Multifunctional fatty acid oxidation complex subunit alpha (PA14_44170), Pseudomonas aeruginosa [A0A0H2Z8V1]

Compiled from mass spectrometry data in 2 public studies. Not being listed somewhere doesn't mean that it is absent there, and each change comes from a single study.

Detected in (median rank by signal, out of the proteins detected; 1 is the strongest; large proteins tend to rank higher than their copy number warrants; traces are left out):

- cultured cells	rank 2700 of 4400 (1 study)

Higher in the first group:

- 6 h vs 1 h of growth — Pseudomonas aeruginosa PA14 liquid cultures — 3.5-fold (n=4)
- 10 h vs 1 h of growth — Pseudomonas aeruginosa PA14 liquid cultures — 2.6-fold (n=4)

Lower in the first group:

- 24 h carbon starvation (after nitrogen starvation) vs 48 h nitrogen starvation — Pseudomonas aeruginosa UCBPP-PA14 cells in MOPS minimal medium — 3.4-fold (n=4)